Putative pterin-4-alpha-carbinolamine dehydratase (PA14_53000) in Pseudomonas aeruginosa

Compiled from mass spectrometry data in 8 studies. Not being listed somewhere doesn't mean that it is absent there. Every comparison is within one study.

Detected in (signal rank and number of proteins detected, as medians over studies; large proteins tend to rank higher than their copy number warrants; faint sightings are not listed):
* pellicle biofilm | #210 of 1800 (1 study)
* cultured cells | #320 of 2400 (7 studies, 39 to 710)

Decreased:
* nutrient-replete growth vs 48 h nitrogen starvation — Pseudomonas aeruginosa UCBPP-PA14 cells in MOPS minimal medium — 6.7x (n=4)
* 3 h vs 1 h of growth — Pseudomonas aeruginosa PA14 liquid cultures — 1.9x (n=4)